## Arabidopsis thaliana MDH9.17 – BRISC and BRCA1-A complex member 2

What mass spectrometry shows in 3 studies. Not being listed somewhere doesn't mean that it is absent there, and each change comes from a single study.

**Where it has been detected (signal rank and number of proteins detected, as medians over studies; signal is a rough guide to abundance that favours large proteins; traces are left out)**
  seed | no. 4100 of 7800 (1 study)
  whole plant | no. 5300 of 10000 (1 study)

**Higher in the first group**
  Cvi-0 vs Col-0, imbibed seeds, polysomal fraction [seeds of Arabidopsis thaliana accession Cvi-0 vs seeds of Arabidopsis thaliana accession Col-0]: 2.4× (n=3)